== moc-1 – MOlybdenum Cofactor biosynthesis in Caenorhabditis elegans [G5EGH2] ==

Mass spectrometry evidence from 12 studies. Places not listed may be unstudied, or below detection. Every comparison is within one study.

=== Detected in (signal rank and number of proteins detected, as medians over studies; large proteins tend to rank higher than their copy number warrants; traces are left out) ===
young adult [#2400 of 5400 (1 study)]
whole organism [#2700 of 5200 (2 studies, 2500 to 2900)]
dauer larva [#2100 of 3100 (1 study)]
whole animal [#2700 of 5000 (3 studies, 2600 to 2900)]
whole body [#3200 of 5100 (3 studies, 810 to 3300)]

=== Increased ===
insoluble protein aggregates from Caenorhabditis elegans; day 6 vs day 0, wild type: 2.2-fold (n=3)
insoluble fraction of lysate from non-synchronized hsp-17 deletion Caenorhabditis elegans heated at 37 °C; added Sip1 vs no added chaperone: 4.3-fold (n=4)

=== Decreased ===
soluble fraction of lysate from non-synchronized hsp-17 deletion Caenorhabditis elegans heated at 37 °C; added Sip1 vs no added chaperone: 4.3-fold (n=4)